**Ixodes ricinus putative proteasome alpha type 5 (A0A0K8RHF0)**

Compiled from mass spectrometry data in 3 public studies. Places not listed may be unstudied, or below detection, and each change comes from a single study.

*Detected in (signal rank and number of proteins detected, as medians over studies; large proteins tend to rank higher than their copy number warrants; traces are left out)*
- midgut — no. 160 of 800 (3 studies, 100 to 210)

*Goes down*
- midgut of adult female Ixodes ricinus ticks | 1 day of feeding vs unfed | 1.9x (n=3)
- midgut of adult female Ixodes ricinus ticks | 3 days of feeding vs unfed | 1.8x (n=3)
- midgut of adult female Ixodes ricinus ticks | 5 days of feeding vs unfed | 2.8x (n=3)
- midgut of adult female Ixodes ricinus ticks | 4 days after detachment vs unfed | 8.6x (n=3); this study has 2 more such comparisons